== Chlorocebus sabaeus ACSS2 – Acyl-CoA synthetase short chain family member 2 ==

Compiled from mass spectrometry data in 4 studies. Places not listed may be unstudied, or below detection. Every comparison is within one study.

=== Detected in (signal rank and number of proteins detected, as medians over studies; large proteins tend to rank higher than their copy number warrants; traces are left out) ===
* Vero E6 cells  rank 1800 of 6100 (1 study)
* Vero E6 cells (Chlorocebus sabaeus with Severe acute respiratory syndrome coronavirus 2)  rank 2300 of 4400 (3 studies, 2000 to 2600)
* COS-7 cells  rank 3500 of 7900 (1 study)